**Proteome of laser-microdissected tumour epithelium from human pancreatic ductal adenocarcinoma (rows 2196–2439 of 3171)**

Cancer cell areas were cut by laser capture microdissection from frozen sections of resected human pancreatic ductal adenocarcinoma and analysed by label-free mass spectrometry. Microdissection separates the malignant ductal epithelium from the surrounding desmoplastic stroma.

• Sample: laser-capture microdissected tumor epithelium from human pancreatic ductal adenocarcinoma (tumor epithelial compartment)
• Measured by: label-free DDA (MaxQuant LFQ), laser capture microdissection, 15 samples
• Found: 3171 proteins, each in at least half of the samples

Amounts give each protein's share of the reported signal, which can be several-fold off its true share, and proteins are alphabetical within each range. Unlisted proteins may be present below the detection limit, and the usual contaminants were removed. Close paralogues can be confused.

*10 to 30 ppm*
symbol	accession
AAAS	Q9NRG9
ABCF3	Q9NUQ8
ABHD16A	O95870
ACBD5	Q5T8D3
ACOT7	O00154
ADRM1	Q16186
AFM	P43652
AGO2	Q9UKV8
AGTRAP	Q6RW13
AKAP9	Q99996
ALDH4A1	P30038
ALDOB	P05062
ANXA8	P13928
AOC3/AOC2	Q16853
AP1G2	O75843
APIP	Q96GX9
APOOL	Q6UXV4
ARHGAP18	Q8N392
ARHGEF2	Q92974
ARL2	P36404
ARMC10	Q8N2F6
ATXN2L	Q8WWM7
AUH	Q13825
B4GALT1	P15291
BCL2L13	Q9BXK5
BCL2L15	Q5TBC7
BOP1	Q14137
BPNT2	Q9NX62
BRIX1	Q8TDN6
C1GALT1C1	Q96EU7
C1QB	P02746
C7	P10643
C8B	P07358
C8G	P07360
CARM1	Q86X55
CARMIL1	Q5VZK9
CASP7	P55210
CBR4	Q8N4T8
CC2D1A	Q6P1N0
CD46	P15529
CEACAM1	P13688
CFI	P05156
CHERP	Q8IWX8
CLPP	Q16740
CLPX	O76031
CNOT3	O75175
COG1	Q8WTW3
COG4	Q9H9E3
COG5	Q9UP83
COPS6	Q7L5N1
COPS8	Q99627
COX7A2L	O14548
CPSF3	Q9UKF6
CRAT	P43155
CRNKL1	Q9BZJ0
CTNNBL1	Q8WYA6
CTPS2	Q9NRF8
DAP3	P51398
DFFA	O00273
DGLUCY	Q7Z3D6
DNAJC13	O75165
DNAJC9	Q8WXX5
DST	Q03001
EBP	Q15125
EEFSEC	P57772
EIF2B2	P49770
EIF4E2	O60573
EIPR1	Q53HC9
ELAPOR1	Q6UXG2
ENO2	P09104
ERBB2/MAP3K11/MAP3K10	P04626
EXOC2	Q96KP1
FAHD1	Q6P587
FAM50A/FAM50B	Q14320
FHL1	Q13642
FNTA	P49354
FUT3/FUT5	P21217
GALNT12	Q8IXK2
GALNT5	Q7Z7M9
GATAD2B	Q8WXI9
GBF1	Q92538
GIGYF2	Q6Y7W6
GSDMB	Q8TAX9
HDGFL2	Q7Z4V5
HEBP1	Q9NRV9
HSDL2	Q6YN16
IBA57	Q5T440
IDH3G	P51553
IGBP1	P78318
IK	Q13123
IKBIP	Q70UQ0
IMPA1	P29218
IRF2BP2	Q7Z5L9
KANK2/KANK1	Q63ZY3
KLC1	Q07866
LDLR	P01130
LY75	O60449
LZTFL1	Q9NQ48
MAN1B1	Q9UKM7
MBNL1	Q9NR56
MCCC1	Q96RQ3
MCM4	P33991
MFF	Q9GZY8
MRPL11	Q9Y3B7
MRPL37	Q9BZE1
MRPL39	Q9NYK5
MRPL46	Q9H2W6
MRPL49	Q13405
MRPS22	P82650
MRPS23	Q9Y3D9
MRPS27	Q92552
MSI2	Q96DH6
MTOR	P42345
MXRA5	Q9NR99
MYG1	Q9HB07
NAA50	Q9GZZ1
NDRG3	Q9UGV2
NDUFB3	O43676
NDUFB6	O95139
NECAP2	Q9NVZ3
NENF	Q9UMX5
NES	P48681
NLN	Q9BYT8
NT5C2	P49902
NTPCR	Q9BSD7
NUP107	P57740
NUP133	Q8WUM0
NUP153	P49790
NUP160	Q12769
NUP214	P35658
NUP85	Q9BW27
OAS1	P00973
ORM1	P02763
P2RX4	Q99571
PARP14	Q460N5
PC	P11498
PDS5A/PDS5B	Q29RF7
PDZD11	Q5EBL8
PEA15	Q15121
PFDN4	Q9NQP4
PIGT	Q969N2
PIN1/PIN1P1	Q13526
PIP4K2A	P48426
PIP4K2C	Q8TBX8
PITHD1	Q9GZP4
PLAT	P00750
PLBD1	Q6P4A8
PLEKHS1	Q5SXH7
PMPCB	O75439
PNPLA6	Q8IY17
PPIC	P45877
PPID	Q08752
PPM1B	O75688
PPME1	Q9Y570
PPP1R13L	Q8WUF5
PPP4C	P60510
PPP4R1	Q8TF05
PPP5C	P53041
PPP6R3	Q5H9R7
PRP4K	Q13523
PRPS2	P11908
PRPSAP1	Q14558
PRRC1	Q96M27
PURB/PURG	Q96QR8
PXN	P49023
PYCR2	Q96C36
QDPR	P09417
RAB4A	P20338
RABL6	Q3YEC7
RAE1	P78406
RANBP3	Q9H6Z4
RBM17	Q96I25
RETSAT	Q6NUM9
RIGI	O95786
RNPS1	Q15287
RPS15	P62841
RPS6KA1	Q15418
SAR1B	Q9Y6B6
SDC4	P31431
SEC24A	O95486
SEC24B	O95487
SEH1L	Q96EE3
SERPIND1	P05546
SH3GL1/SH3GL2	Q99961
SKIC2	Q15477
SLC25A20	O43772
SLC44A1	Q8WWI5
SLC44A4	Q53GD3
SMARCB1	Q12824
SNRPA	P09012
SNRPG/SNRPGP15	P62308
SNTB2	Q13425
SNX4	O95219
SORBS2	O94875
SORBS3	O60504
SRPK1/SRPK2	Q96SB4
STAG2/STAG3	Q8N3U4
STAT6	P42226
STK38	Q15208
STRN	O43815
STRN3	Q13033
SULT1A1/SULT1C4	P50225
SUPT6H	Q7KZ85
SWAP70	Q9UH65
SYTL1	Q8IYJ3
TAOK3	Q9H2K8
TBCD	Q9BTW9
TBXAS1	P24557
TFAM	Q00059
THOC2	Q8NI27
TJP3	O95049
TMBIM6	P55061
TMC4	Q7Z404
TMED2	Q15363
TMEM87A	Q8NBN3
TOM1	O60784
TOR1AIP2	Q8NFQ8
TOR4A	Q9NXH8
TP53RK	Q96S44
TRA2A	Q13595
TRADD	Q15628
TRIM47	Q96LD4
TRPM4	Q8TD43
TSFM	P43897
TSNAX	Q99598
TTC38	Q5R3I4
TXNRD2	Q9NNW7
U2AF1/U2AF1L4	Q01081
UAP1	Q16222
UBXN1	Q04323
VAV2	P52735
VKORC1L1	Q8N0U8
VPS4A	Q9UN37
VTA1	Q9NP79
WASHC5	Q12768
WDR11	Q9BZH6
WDR82	Q6UXN9
YLPM1	P49750
YTHDF2	Q9Y5A9
ZC3H14	Q6PJT7
ZFPL1	O95159
ZNF326	Q5BKZ1
ZNF638	Q14966
ZRANB2	O95218